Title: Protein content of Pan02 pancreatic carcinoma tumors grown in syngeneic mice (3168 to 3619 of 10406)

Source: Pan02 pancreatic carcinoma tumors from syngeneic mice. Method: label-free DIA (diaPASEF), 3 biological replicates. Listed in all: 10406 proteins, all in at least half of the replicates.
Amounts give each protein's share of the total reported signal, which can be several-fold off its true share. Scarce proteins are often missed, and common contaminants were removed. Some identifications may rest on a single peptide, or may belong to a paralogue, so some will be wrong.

- Bpnt2 – Golgi-resident adenosine 3',5'-bisphosphate 3'-phosphatase: 35 ppm
- Mrpl11 – Large ribosomal subunit protein uL11m: 35 ppm
- Elp2 – Elongator complex protein 2: 35 ppm
- Abraxas2 – BRISC complex subunit Abraxas 2: 35 ppm
- Lztfl1 – Leucine zipper transcription factor-like protein 1: 34 ppm
- Mfn1 – Mitofusin-1: 34 ppm
- Pla1a – Phospholipase A1 member A: 34 ppm
- Wdr18 – WD repeat-containing protein 18: 34 ppm
- Hdhd2 – Haloacid dehalogenase-like hydrolase domain-containing protein 2: 34 ppm
- Vamp7 – Vesicle-associated membrane protein 7: 34 ppm
- Bysl – Bystin: 34 ppm
- Man1b1 – Endoplasmic reticulum mannosyl-oligosaccharide 1,2-alpha-mannosidase: 34 ppm
- Abat – 4-aminobutyrate aminotransferase, mitochondrial: 34 ppm
- Spta1 – Spectrin alpha chain, erythrocytic 1: 34 ppm
- Plaat3 – Phospholipase A and acyltransferase 3: 34 ppm
- Cd177 – CD177 antigen: 34 ppm
- Myh1 – Myosin-1: 34 ppm
- Paf1 – RNA polymerase II-associated factor 1 homolog: 34 ppm
- Clip1 – CAP-Gly domain-containing linker protein 1: 34 ppm
- Tmem19 – Transmembrane protein 19: 34 ppm
- Ankrd17 – Ankyrin repeat domain-containing protein 17: 34 ppm
- Sun1 – SUN domain-containing protein 1: 34 ppm
- Agpat4 – 1-acyl-sn-glycerol-3-phosphate acyltransferase delta: 34 ppm
- Mtmr6 – Phosphatidylinositol-3,5-bisphosphate 3-phosphatase MTMR6: 34 ppm
- Tmem63a – Mechanosensitive cation channel TMEM63A: 34 ppm
- Dock8 – Dedicator of cytokinesis protein 8: 34 ppm
- Pex14 – Peroxisomal membrane protein PEX14: 34 ppm
- Nat10 – RNA cytidine acetyltransferase: 34 ppm
- Glmp – Glycosylated lysosomal membrane protein: 34 ppm
- Nol11 – Nucleolar protein 11: 34 ppm
- Mrpl13 – Large ribosomal subunit protein uL13m: 34 ppm
- Mylk – Myosin light chain kinase, smooth muscle: 34 ppm
- Eif2b2 – Translation initiation factor eIF2B subunit beta: 34 ppm
- Dhx57 – Putative ATP-dependent RNA helicase DHX57: 34 ppm
- Cenpv – Centromere protein V: 34 ppm
- Exo1 – Exonuclease 1: 34 ppm
- Mtmr2 – Phosphatidylinositol-3,5-bisphosphate 3-phosphatase MTMR2: 34 ppm
- Lrmda – Leucine-rich melanocyte differentiation-associated protein: 34 ppm
- Hdac2 – Histone deacetylase 2: 34 ppm
- Vps13c – Intermembrane lipid transfer protein VPS13C: 34 ppm
- Daglb – Diacylglycerol lipase-beta: 34 ppm
- Cd2bp2 – CD2 antigen cytoplasmic tail-binding protein 2: 34 ppm
- Vma22 – Vacuolar ATPase assembly protein VMA22: 34 ppm
- Tbrg4 – FAST kinase domain-containing protein 4: 34 ppm
- Pik3r4 – Phosphoinositide 3-kinase regulatory subunit 4: 34 ppm
- Mien1 – Migration and invasion enhancer 1: 34 ppm
- Apeh – Acylamino-acid-releasing enzyme: 34 ppm
- Lrrfip1 – Leucine-rich repeat flightless-interacting protein 1: 34 ppm
- Sfxn2 – Sideroflexin-2: 34 ppm
- Copz2 – Coatomer subunit zeta-2: 34 ppm
- Nhlrc2 – NHL repeat-containing protein 2: 33 ppm
- Vps28 – Vacuolar protein sorting-associated protein 28 homolog: 33 ppm
- Exoc1 – Exocyst complex component 1: 33 ppm
- Mrpl2 – Large ribosomal subunit protein uL2m: 33 ppm
- Znrf3 – E3 ubiquitin-protein ligase ZNRF3: 33 ppm
- Ccdc134 – Coiled-coil domain-containing protein 134: 33 ppm
- Lmcd1 – LIM and cysteine-rich domains protein 1: 33 ppm
- Abcd4 – Lysosomal cobalamin transporter ABCD4: 33 ppm
- Polr2i – DNA-directed RNA polymerase II subunit RPB9: 33 ppm
- Exosc1 – Exosome complex component CSL4: 33 ppm
- Prpf31 – U4/U6 small nuclear ribonucleoprotein Prp31: 33 ppm
- Cbx5 – Chromobox protein homolog 5: 33 ppm
- Spats2 – Spermatogenesis-associated serine-rich protein 2: 33 ppm
- Camk1 – Calcium/calmodulin-dependent protein kinase type 1: 33 ppm
- Galc – Galactocerebrosidase: 33 ppm
- Bpgm – Bisphosphoglycerate mutase: 33 ppm
- Abhd6 – Monoacylglycerol lipase ABHD6: 33 ppm
- Pom121 – Nuclear envelope pore membrane protein POM 121: 33 ppm
- Psph – Phosphoserine phosphatase: 33 ppm
- Serpina6 – Corticosteroid-binding globulin: 33 ppm
- Farp1 – FERM, ARHGEF and pleckstrin domain-containing protein 1: 33 ppm
- Agpat2 – 1-acyl-sn-glycerol-3-phosphate acyltransferase beta: 33 ppm
- Alad – Delta-aminolevulinic acid dehydratase: 33 ppm
- Apaf1 – Apoptotic protease-activating factor 1: 33 ppm
- Mfsd1 – Lysosomal dipeptide transporter MFSD1: 33 ppm
- Kctd15 – BTB/POZ domain-containing protein KCTD15: 33 ppm
- Polr2d – DNA-directed RNA polymerase II subunit RPB4: 33 ppm
- Epb41 – Protein 4.1: 33 ppm
- Abcb7 – Iron-sulfur clusters transporter ABCB7, mitochondrial: 33 ppm
- Grwd1 – Glutamate-rich WD repeat-containing protein 1: 33 ppm
- Appl2 – DCC-interacting protein 13-beta: 33 ppm
- Ahctf1 – Protein ELYS: 33 ppm
- Rhot2 – Mitochondrial Rho GTPase 2: 33 ppm
- Usp40 – Ubiquitin carboxyl-terminal hydrolase 40: 33 ppm
- Sipa1 – Signal-induced proliferation-associated protein 1: 33 ppm
- Nip7 – 60S ribosome subunit biogenesis protein NIP7 homolog: 33 ppm
- Slc25a51 – Mitochondrial nicotinamide adenine dinucleotide transporter SLC25A51: 33 ppm
- Shc1 – SHC-transforming protein 1: 33 ppm
- C8a – Complement component C8 alpha chain: 33 ppm
- Hacd2 – Very-long-chain (3R)-3-hydroxyacyl-CoA dehydratase 2: 33 ppm
- Inhca – Inhibitor of carbonic anhydrase: 33 ppm
- Heatr3 – HEAT repeat-containing protein 3: 33 ppm
- Stambp – STAM-binding protein: 33 ppm
- Bcap29 – B-cell receptor-associated protein 29: 33 ppm
- Naa35 – N-alpha-acetyltransferase 35, NatC auxiliary subunit: 33 ppm
- Cdk5rap3 – CDK5 regulatory subunit-associated protein 3: 33 ppm
- Chmp3 – Charged multivesicular body protein 3: 33 ppm
- Golga7 – Golgin subfamily A member 7: 33 ppm
- Tle1 – Transducin-like enhancer protein 1: 32 ppm
- Pcyt1a – Choline-phosphate cytidylyltransferase A: 32 ppm
- Decr2 – Peroxisomal 2,4-dienoyl-CoA reductase [(3E)-enoyl-CoA-producing]: 32 ppm
- Trim47 – E3 ubiquitin-protein ligase TRIM47: 32 ppm
- Armt1 – Damage-control phosphatase ARMT1: 32 ppm
- Son – Protein SON: 32 ppm
- Rap2b – Ras-related protein Rap-2b: 32 ppm
- Rbsn – Rabenosyn-5: 32 ppm
- Exoc2 – Exocyst complex component 2: 32 ppm
- Pcyt2 – Ethanolamine-phosphate cytidylyltransferase: 32 ppm
- Tollip – Toll-interacting protein: 32 ppm
- Mrpl15 – Large ribosomal subunit protein uL15m: 32 ppm
- Wdfy1 – WD repeat and FYVE domain-containing protein 1: 32 ppm
- Dbt – Lipoamide acyltransferase component of branched-chain alpha-keto acid dehydrogenase complex, mitochondrial: 32 ppm
- Qpctl – Glutaminyl-peptide cyclotransferase-like protein: 32 ppm
- Srpk2 – SRSF protein kinase 2: 32 ppm
- Eif2d – Eukaryotic translation initiation factor 2D: 32 ppm
- Fnbp4 – Formin-binding protein 4: 32 ppm
- Fv4 – Retrovirus-related Env polyprotein from Fv-4 locus: 32 ppm
- Ddrgk1 – DDRGK domain-containing protein 1: 32 ppm
- Parp14 – Protein mono-ADP-ribosyltransferase PARP14: 32 ppm
- Rbms2 – RNA-binding motif, single-stranded-interacting protein 2: 32 ppm
- Gfer – FAD-linked sulfhydryl oxidase ALR: 32 ppm
- Pin4 – Peptidyl-prolyl cis-trans isomerase NIMA-interacting 4: 32 ppm
- Gnpda2 – Glucosamine-6-phosphate deaminase 2: 32 ppm
- Vps4a – Vacuolar protein sorting-associated protein 4A: 32 ppm
- Mrps7 – Small ribosomal subunit protein uS7m: 32 ppm
- Slc33a1 – Acetyl-coenzyme A transporter 1: 32 ppm
- Plcb1 – 1-phosphatidylinositol 4,5-bisphosphate phosphodiesterase beta-1: 32 ppm
- Oxa1l – Mitochondrial inner membrane protein OXA1L: 32 ppm
- Inpp5k – Inositol polyphosphate 5-phosphatase K: 32 ppm
- Ciao1 – Probable cytosolic iron-sulfur protein assembly protein CIAO1: 32 ppm
- Wwp1 – NEDD4-like E3 ubiquitin-protein ligase WWP1: 32 ppm
- Idi1 – Isopentenyl-diphosphate Delta-isomerase 1: 32 ppm
- Ube4a – Ubiquitin conjugation factor E4 A: 32 ppm
- Commd4 – COMM domain-containing protein 4: 32 ppm
- Elac2 – Zinc phosphodiesterase ELAC protein 2: 32 ppm
- Kif11 – Kinesin-like protein KIF11: 32 ppm
- Cpne2 – Copine-2: 32 ppm
- Gsta3 – Glutathione S-transferase A3: 32 ppm
- Cdk2 – Cyclin-dependent kinase 2: 32 ppm
- Ncs1 – Neuronal calcium sensor 1: 32 ppm
- Ube3c – Ubiquitin-protein ligase E3C: 32 ppm
- Rab9a – Ras-related protein Rab-9A: 32 ppm
- Fcgr1 – High affinity immunoglobulin gamma Fc receptor I: 32 ppm
- Nudt14 – Uridine diphosphate glucose pyrophosphatase NUDT14: 32 ppm
- Arhgap10 – Rho GTPase-activating protein 10: 32 ppm
- Gmfb – Glia maturation factor beta: 32 ppm
- Inpp5d – Phosphatidylinositol 3,4,5-trisphosphate 5-phosphatase 1: 32 ppm
- Cpsf4 – Cleavage and polyadenylation specificity factor subunit 4: 32 ppm
- Plxna1 – Plexin-A1: 32 ppm
- Pde9a – High affinity cGMP-specific 3',5'-cyclic phosphodiesterase 9A: 32 ppm
- Snx13 – Sorting nexin-13: 32 ppm
- Otud6a – OTU domain-containing protein 6A: 32 ppm
- Utp4 – U3 small nucleolar RNA-associated protein 4 homolog: 32 ppm
- Thumpd3 – tRNA (guanine(6)-N(2))-methyltransferase THUMP3: 32 ppm
- Zcchc9 – Zinc finger CCHC domain-containing protein 9: 32 ppm
- Dgat1 – Diacylglycerol O-acyltransferase 1: 31 ppm
- Map2k2 – Dual specificity mitogen-activated protein kinase kinase 2: 31 ppm
- Ddx47 – Probable ATP-dependent RNA helicase DDX47: 31 ppm
- Ube2t – Ubiquitin-conjugating enzyme E2 T: 31 ppm
- Pwp1 – Periodic tryptophan protein 1 homolog: 31 ppm
- Extl2 – Exostosin-like 2: 31 ppm
- Klkb1 – Plasma kallikrein: 31 ppm
- Golph3 – Golgi phosphoprotein 3: 31 ppm
- Plin2 – Perilipin-2: 31 ppm
- Atp6v1b1 – V-type proton ATPase subunit B, kidney isoform: 31 ppm
- Mrps25 – Small ribosomal subunit protein mS25: 31 ppm
- Pwwp2b – PWWP domain-containing protein 2B: 31 ppm
- Herc4 – Probable E3 ubiquitin-protein ligase HERC4: 31 ppm
- Wipi2 – WD repeat domain phosphoinositide-interacting protein 2: 31 ppm
- Wipi1 – WD repeat domain phosphoinositide-interacting protein 1: 31 ppm
- Use1 – Vesicle transport protein USE1: 31 ppm
- Casp12 – Caspase-12: 31 ppm
- Golga2 – Golgin subfamily A member 2: 31 ppm
- Sdsl – Serine dehydratase-like: 31 ppm
- Krr1 – KRR1 small subunit processome component homolog: 31 ppm
- Mrpl53 – Large ribosomal subunit protein mL53: 31 ppm
- Psme4 – Proteasome activator complex subunit 4: 31 ppm
- Ephb3 – Ephrin type-B receptor 3: 31 ppm
- Ube2r2 – Ubiquitin-conjugating enzyme E2 R2: 31 ppm
- Trappc5 – Trafficking protein particle complex subunit 5: 31 ppm
- Chchd6 – MICOS complex subunit Mic25: 31 ppm
- Abcf3 – ATP-binding cassette sub-family F member 3: 31 ppm
- Iws1 – Protein IWS1 homolog: 31 ppm
- Dr1 – Protein Dr1: 31 ppm
- Aup1 – Lipid droplet-regulating VLDL assembly factor AUP1: 31 ppm
- Fcho2 – F-BAR domain only protein 2: 31 ppm
- Srl – Sarcalumenin: 31 ppm
- Prxl2b – Prostamide/prostaglandin F synthase: 31 ppm
- Tor3a – Torsin-3A: 31 ppm
- Erc1 – ELKS/Rab6-interacting/CAST family member 1: 31 ppm
- Commd7 – COMM domain-containing protein 7: 31 ppm
- Hccs – Holocytochrome c-type synthase: 31 ppm
- Akr1c13 – Aldo-keto reductase family 1 member C13: 31 ppm
- Pola1 – DNA polymerase alpha catalytic subunit: 31 ppm
- Qtrt1 – Queuine tRNA-ribosyltransferase catalytic subunit 1: 31 ppm
- Ephb2 – Ephrin type-B receptor 2: 31 ppm
- Gss – Glutathione synthetase: 31 ppm
- Cebpz – CCAAT/enhancer-binding protein zeta: 31 ppm
- Rmdn1 – Regulator of microtubule dynamics protein 1: 31 ppm
- Pofut1 – GDP-fucose protein O-fucosyltransferase 1: 31 ppm
- Gcdh – Glutaryl-CoA dehydrogenase, mitochondrial: 31 ppm
- Pold1 – DNA polymerase delta catalytic subunit: 31 ppm
- Ints1 – Integrator complex subunit 1: 31 ppm
- Pcnx4 – Pecanex-like protein 4: 31 ppm
- Inpp1 – Inositol polyphosphate 1-phosphatase: 31 ppm
- Slc16a3 – Monocarboxylate transporter 4: 31 ppm
- Bcs1l – Mitochondrial chaperone BCS1: 31 ppm
- Eif2ak2 – Interferon-induced, double-stranded RNA-activated protein kinase: 31 ppm
- Med21 – Mediator of RNA polymerase II transcription subunit 21: 31 ppm
- Bicd2 – Protein bicaudal D homolog 2: 31 ppm
- Mettl1 – tRNA (guanine-N(7)-)-methyltransferase: 31 ppm
- Rnf114 – E3 ubiquitin-protein ligase RNF114: 31 ppm
- Ikbkb – Inhibitor of nuclear factor kappa-B kinase subunit beta: 30 ppm
- Nt5e – 5'-nucleotidase: 30 ppm
- Tacc1 – Transforming acidic coiled-coil-containing protein 1: 30 ppm
- P3h2 – Prolyl 3-hydroxylase 2: 30 ppm
- Peak1 – Inactive tyrosine-protein kinase PEAK1: 30 ppm
- Zftraf1 – Zinc finger TRAF-type-containing protein 1: 30 ppm
- Efr3a – Protein EFR3 homolog A: 30 ppm
- Jtb – Protein JTB: 30 ppm
- H2-Q8 – H-2 class I histocompatibility antigen, Q8 alpha chain: 30 ppm
- Dhx8 – ATP-dependent RNA helicase DHX8: 30 ppm
- Plvap – Plasmalemma vesicle-associated protein: 30 ppm
- Fhip2a – FHF complex subunit HOOK interacting protein 2A: 30 ppm
- Acot8 – Acyl-coenzyme A thioesterase 8: 30 ppm
- Dmd – Dystrophin: 30 ppm
- Camk1d – Calcium/calmodulin-dependent protein kinase type 1D: 30 ppm
- Guk1 – Guanylate kinase: 30 ppm
- Tmem161a – Transmembrane protein 161A: 30 ppm
- Tlr2 – Toll-like receptor 2: 30 ppm
- Exosc7 – Exosome complex exonuclease RRP42: 30 ppm
- Scyl2 – SCY1-like protein 2: 30 ppm
- Col5a2 – Collagen alpha-2(V) chain: 30 ppm
- Hfe – Hereditary hemochromatosis protein homolog: 30 ppm
- Myo1b – Unconventional myosin-Ib: 30 ppm
- Chlsn – Cholesin: 30 ppm
- Prrx2 – Paired mesoderm homeobox protein 2: 30 ppm
- Tmem161b – Transmembrane protein 161B: 30 ppm
- Pik3cg – Phosphatidylinositol 4,5-bisphosphate 3-kinase catalytic subunit gamma isoform: 30 ppm
- Macrod1 – ADP-ribose glycohydrolase MACROD1: 30 ppm
- Clpb – Mitochondrial disaggregase: 30 ppm
- Stard3nl – STARD3 N-terminal-like protein: 30 ppm
- Ubac1 – Ubiquitin-associated domain-containing protein 1: 30 ppm
- Rbm28 – RNA-binding protein 28: 30 ppm
- Brix1 – Ribosome biogenesis protein BRX1 homolog: 30 ppm
- Gclc – Glutamate--cysteine ligase catalytic subunit: 30 ppm
- Trmt5 – tRNA (guanine(37)-N(1))-methyltransferase: 30 ppm
- Crnkl1 – Crooked neck-like protein 1: 30 ppm
- Diaph2 – Protein diaphanous homolog 2: 30 ppm
- Kctd10 – BTB/POZ domain-containing adapter for CUL3-mediated RhoA degradation protein 3: 30 ppm
- Washc4 – WASH complex subunit 4: 30 ppm
- Rcor1 – REST corepressor 1: 30 ppm
- Rars2 – Probable arginine--tRNA ligase, mitochondrial: 30 ppm
- Isoc2a – Isochorismatase domain-containing protein 2A: 30 ppm
- Dcaf7 – DDB1- and CUL4-associated factor 7: 30 ppm
- Ube2e1 – Ubiquitin-conjugating enzyme E2 E1: 30 ppm
- Tmem30a – Cell cycle control protein 50A: 30 ppm
- Thyn1 – Thymocyte nuclear protein 1: 30 ppm
- Utp6 – U3 small nucleolar RNA-associated protein 6 homolog: 30 ppm
- Hook3 – Protein Hook homolog 3: 30 ppm
- Q8WUR0 – Protein C19orf12 homolog: 30 ppm
- Prmt3 – Protein arginine N-methyltransferase 3: 30 ppm
- Polr2g – DNA-directed RNA polymerase II subunit RPB7: 30 ppm
- Prxl2a – Peroxiredoxin-like 2A: 30 ppm
- Xrn1 – 5'-3' exoribonuclease 1: 30 ppm
- Uckl1 – Uridine-cytidine kinase-like 1: 30 ppm
- Pip4p1 – Type 1 phosphatidylinositol 4,5-bisphosphate 4-phosphatase: 30 ppm
- Nsa2 – Ribosome biogenesis protein NSA2 homolog: 30 ppm
- Zbtb8os – Protein archease: 30 ppm
- Rab23 – Ras-related protein Rab-23: 30 ppm
- Pam16 – Mitochondrial import inner membrane translocase subunit TIM16: 30 ppm
- Ctdp1 – RNA polymerase II subunit A C-terminal domain phosphatase: 30 ppm
- Arfgef3 – Brefeldin A-inhibited guanine nucleotide-exchange protein 3: 30 ppm
- Ncapd2 – Condensin complex subunit 1: 30 ppm
- Man2a2 – Alpha-mannosidase 2x: 30 ppm
- Eif2b1 – Translation initiation factor eIF2B subunit alpha: 30 ppm
- P04945 – Ig kappa chain V-VI region NQ2-6.1: 30 ppm
- Ppwd1 – Peptidylprolyl isomerase domain and WD repeat-containing protein 1: 30 ppm
- Pik3c2a – Phosphatidylinositol 4-phosphate 3-kinase C2 domain-containing subunit alpha: 30 ppm
- Notch3 – Neurogenic locus notch homolog protein 3: 30 ppm
- Tdrkh – Tudor and KH domain-containing protein: 30 ppm
- Msto1 – Protein misato homolog 1: 30 ppm
- Eya3 – Protein phosphatase EYA3: 30 ppm
- Btf3 – Transcription factor BTF3: 30 ppm
- Gramd4 – GRAM domain-containing protein 4: 30 ppm
- Spag7 – Sperm-associated antigen 7: 30 ppm
- Tuba8 – Tubulin alpha-8 chain: 30 ppm
- Ptges2 – Prostaglandin E synthase 2: 30 ppm
- Uqcc2 – Ubiquinol-cytochrome c reductase complex assembly factor 2: 30 ppm
- Rab12 – Ras-related protein Rab-12: 29 ppm
- Rabif – Guanine nucleotide exchange factor MSS4: 29 ppm
- Pin1 – Peptidyl-prolyl cis-trans isomerase NIMA-interacting 1: 29 ppm
- Thoc7 – THO complex subunit 7 homolog: 29 ppm
- Skap2 – Src kinase-associated phosphoprotein 2: 29 ppm
- Wdr82 – WD repeat-containing protein 82: 29 ppm
- Aqr – RNA helicase aquarius: 29 ppm
- Impa2 – Inositol monophosphatase 2: 29 ppm
- Synpo – Synaptopodin: 29 ppm
- Clns1a – Methylosome subunit pICln: 29 ppm
- H2bc1 – Histone H2B type 1-A: 29 ppm
- Cdc73 – Parafibromin: 29 ppm
- Cast – Calpastatin: 29 ppm
- Timp2 – Metalloproteinase inhibitor 2: 29 ppm
- Cda – Cytidine deaminase: 29 ppm
- Cdc40 – Pre-mRNA-processing factor 17: 29 ppm
- Nt5c3b – 7-methylguanosine phosphate-specific 5'-nucleotidase: 29 ppm
- Golm1 – Golgi membrane protein 1: 29 ppm
- Slc44a2 – Choline transporter-like protein 2: 29 ppm
- Dctpp1 – dCTP pyrophosphatase 1: 29 ppm
- Epb41l3 – Band 4.1-like protein 3: 29 ppm
- Eny2 – Transcription and mRNA export factor ENY2: 29 ppm
- Dcxr – L-xylulose reductase: 29 ppm
- Tsc22d1 – TSC22 domain family protein 1: 29 ppm
- Pld2 – Phospholipase D2: 29 ppm
- Cd109 – CD109 antigen: 29 ppm
- Ltb4r – Leukotriene B4 receptor 1: 29 ppm
- Ehbp1l1 – EH domain-binding protein 1-like protein 1: 29 ppm
- Dars2 – Aspartate--tRNA ligase, mitochondrial: 29 ppm
- Nars2 – Asparaginyl-tRNA synthetase: 29 ppm
- Rap2c – Ras-related protein Rap-2c: 29 ppm
- Vcpip1 – Deubiquitinating protein VCPIP1: 29 ppm
- Ubl3 – Ubiquitin-like protein 3: 29 ppm
- Ddx56 – Probable ATP-dependent RNA helicase DDX56: 29 ppm
- Dnajc2 – DnaJ homolog subfamily C member 2: 29 ppm
- Ptgr1 – Prostaglandin reductase 1: 29 ppm
- Cln5 – Bis(monoacylglycero)phosphate synthase CLN5: 29 ppm
- Vps39 – Vam6/Vps39-like protein: 29 ppm
- Plau – Urokinase-type plasminogen activator: 29 ppm
- Mcmbp – Mini-chromosome maintenance complex-binding protein: 29 ppm
- Dctn6 – Dynactin subunit 6: 29 ppm
- Cfap20 – Cilia- and flagella-associated protein 20: 29 ppm
- Stam2 – Signal transducing adapter molecule 2: 29 ppm
- Rdh14 – Retinol dehydrogenase 14: 29 ppm
- Cisd3 – CDGSH iron-sulfur domain-containing protein 3, mitochondrial: 29 ppm
- Nfic – Nuclear factor 1 C-type: 29 ppm
- Pcbd2 – Pterin-4-alpha-carbinolamine dehydratase 2: 29 ppm
- Dhx30 – ATP-dependent RNA helicase DHX30: 29 ppm
- Rnf40 – E3 ubiquitin-protein ligase BRE1B: 29 ppm
- Babam2 – BRISC and BRCA1-A complex member 2: 29 ppm
- Pdcd4 – Programmed cell death protein 4: 29 ppm
- Cdh11 – Cadherin-11: 29 ppm
- Polr2j – DNA-directed RNA polymerase II subunit RPB11: 29 ppm
- Mrpl14 – Large ribosomal subunit protein uL14m: 29 ppm
- Ppfibp2 – Liprin-beta-2: 29 ppm
- Grn – Progranulin: 29 ppm
- Supt4h1a/Supt4h1b – Transcription elongation factor SPT4-A: 29 ppm
- Ccdc127 – Coiled-coil domain-containing protein 127: 29 ppm
- Lrrc8c – Volume-regulated anion channel subunit LRRC8C: 29 ppm
- Myo9b – Unconventional myosin-IXb: 29 ppm
- Pkd2 – Polycystin-2: 29 ppm
- Eefsec – Selenocysteine-specific elongation factor: 29 ppm
- Rnf126 – E3 ubiquitin-protein ligase RNF126: 29 ppm
- Nrf1 – Nuclear respiratory factor 1: 29 ppm
- Atp6ap1 – V-type proton ATPase subunit S1: 29 ppm
- Slc37a2 – Glucose-6-phosphate exchanger SLC37A2: 29 ppm
- Vps52 – Vacuolar protein sorting-associated protein 52 homolog: 29 ppm
- Bcl2 – Apoptosis regulator Bcl-2: 29 ppm
- Zswim8 – Zinc finger SWIM domain-containing protein 8: 29 ppm
- Cyp2d11 – Cytochrome P450 2D11: 29 ppm
- Rbx1 – E3 ubiquitin-protein ligase RBX1: 29 ppm
- Selenow – Selenoprotein W: 29 ppm
- Usp8 – Ubiquitin carboxyl-terminal hydrolase 8: 29 ppm
- Mrps11 – Small ribosomal subunit protein uS11m: 29 ppm
- Abcc4 – ATP-binding cassette sub-family C member 4: 29 ppm
- Tom1 – Target of Myb1 membrane trafficking protein: 28 ppm
- Swi5 – DNA repair protein SWI5 homolog: 28 ppm
- Ptp4a2 – Protein tyrosine phosphatase type IVA 2: 28 ppm
- Dlgap4 – Disks large-associated protein 4: 28 ppm
- P01674 – Ig kappa chain V-III region PC 2154: 28 ppm
- Polr2l – DNA-directed RNA polymerases I, II, and III subunit RPABC5: 28 ppm
- Stra6 – Receptor for retinol uptake STRA6: 28 ppm
- Trip10 – Cdc42-interacting protein 4: 28 ppm
- Ubqln4 – Ubiquilin-4: 28 ppm
- Htatsf1 – 17S U2 SnRNP complex component HTATSF1: 28 ppm
- Nadk – NAD kinase: 28 ppm
- Cd163 – Scavenger receptor cysteine-rich type 1 protein M130: 28 ppm
- Sigmar1 – Sigma non-opioid intracellular receptor 1: 28 ppm
- Exosc8 – Exosome complex component RRP43: 28 ppm
- Igfbp7 – Insulin-like growth factor-binding protein 7: 28 ppm
- Bicd1 – Protein bicaudal D homolog 1: 28 ppm
- Mxra7 – Matrix-remodeling-associated protein 7: 28 ppm
- Tbc1d22a – TBC1 domain family member 22A: 28 ppm
- Hsd17b8 – (3R)-3-hydroxyacyl-CoA dehydrogenase: 28 ppm
- Dclk1 – Serine/threonine-protein kinase DCLK1: 28 ppm
- Hbb-y – Hemoglobin subunit epsilon-Y2: 28 ppm
- Aida – Axin interactor, dorsalization-associated protein: 28 ppm
- Azgp1 – Zinc-alpha-2-glycoprotein: 28 ppm
- Ccdc25 – Coiled-coil domain-containing protein 25: 28 ppm
- Itih1 – Inter-alpha-trypsin inhibitor heavy chain H1: 28 ppm
- Dysf – Dysferlin: 28 ppm
- Ptdss1 – Phosphatidylserine synthase 1: 28 ppm
- Creb1 – Cyclic AMP-responsive element-binding protein 1: 28 ppm
- Tex10 – Testis-expressed protein 10: 28 ppm
- Lyar – Cell growth-regulating nucleolar protein: 28 ppm
- Tor1a – Torsin-1A: 28 ppm
- Stat2 – Signal transducer and activator of transcription 2: 28 ppm
- Mrpl4 – Large ribosomal subunit protein uL4m: 28 ppm
- Ppcs – Phosphopantothenate--cysteine ligase: 28 ppm
- Arhgef12 – Rho guanine nucleotide exchange factor 12: 28 ppm
- Map2k6 – Dual specificity mitogen-activated protein kinase kinase 6: 28 ppm
- Wdr3 – WD repeat-containing protein 3: 28 ppm
- Yy1 – Transcriptional repressor protein YY1: 28 ppm
- Rab9b – Ras-related protein Rab-9B: 28 ppm
- Fmo5 – Flavin-containing monooxygenase 5: 28 ppm
- Casp7 – Caspase-7: 28 ppm
- Arfgef1 – Brefeldin A-inhibited guanine nucleotide-exchange protein 1: 28 ppm
- Plaur – Urokinase plasminogen activator surface receptor: 28 ppm
- Rpl22l1 – Ribosomal protein eL22-like 1: 28 ppm
- Arrb1 – Beta-arrestin-1: 28 ppm
- Nherf2 – Na(+)/H(+) exchange regulatory cofactor NHE-RF2: 28 ppm
- Mtatp6 – ATP synthase F(0) complex subunit a: 28 ppm
- Mrpl49 – Large ribosomal subunit protein mL49: 28 ppm
- Pon1 – Serum paraoxonase/arylesterase 1: 28 ppm
- P01648 – Ig kappa chain V-V region HP 91A3: 28 ppm
- Rb1cc1 – RB1-inducible coiled-coil protein 1: 28 ppm
- Mtmr9 – Myotubularin-related protein 9: 28 ppm
- Gnb4 – Guanine nucleotide-binding protein subunit beta-4: 28 ppm
- Cttnbp2nl – CTTNBP2 N-terminal-like protein: 28 ppm
- Mia2 – Melanoma inhibitory activity protein 2: 28 ppm
- Rnf20 – E3 ubiquitin-protein ligase BRE1A: 28 ppm
- Nrp2 – Neuropilin-2: 28 ppm
- Mettl26 – Methyltransferase-like 26: 28 ppm
- Arid1b – AT-rich interactive domain-containing protein 1B: 28 ppm
- Lrrc8a – Volume-regulated anion channel subunit LRRC8A: 28 ppm
- Ogn – Mimecan: 28 ppm
- Ufsp2 – Ufm1-specific protease 2: 28 ppm
- Rab11fip5 – Rab11 family-interacting protein 5: 28 ppm
- Sphk1 – Sphingosine kinase 1: 28 ppm
- Rrm2 – Ribonucleoside-diphosphate reductase subunit M2: 28 ppm
- Dapk3 – Death-associated protein kinase 3: 28 ppm
- Tlr13 – Toll-like receptor 13: 28 ppm
- Mrpl45 – Large ribosomal subunit protein mL45: 28 ppm
- Rab8a – Ras-related protein Rab-8A: 28 ppm
- Tmem176a – Transmembrane protein 176A: 28 ppm
- Ndufaf3 – NADH dehydrogenase [ubiquinone] 1 alpha subcomplex assembly factor 3: 28 ppm
- Noc2l – Nucleolar complex protein 2 homolog: 28 ppm
- Fcgr4 – Low affinity immunoglobulin gamma Fc region receptor III-A: 28 ppm
- Clec10a – C-type lectin domain family 10 member A: 28 ppm
- Rbbp5 – Retinoblastoma-binding protein 5: 28 ppm
- Afm – Afamin: 28 ppm
- Ptk2b – Protein-tyrosine kinase 2-beta: 28 ppm
- Ubac2 – Ubiquitin-associated domain-containing protein 2: 28 ppm
- Dnajc24 – DnaJ homolog subfamily C member 24: 27 ppm
- Wdfy2 – WD repeat and FYVE domain-containing protein 2: 27 ppm
- Tmem9b – Transmembrane protein 9B: 27 ppm
- Mcat – Malonyl-CoA-acyl carrier protein transacylase, mitochondrial: 27 ppm
- Dnajb6 – DnaJ homolog subfamily B member 6: 27 ppm
- Cd1d1 – Antigen-presenting glycoprotein CD1d1: 27 ppm
- Lemd3 – Inner nuclear membrane protein Man1: 27 ppm
- Exoc8 – Exocyst complex component 8: 27 ppm
- Hsdl2 – Hydroxysteroid dehydrogenase-like protein 2: 27 ppm
- Tfrc – Transferrin receptor protein 1: 27 ppm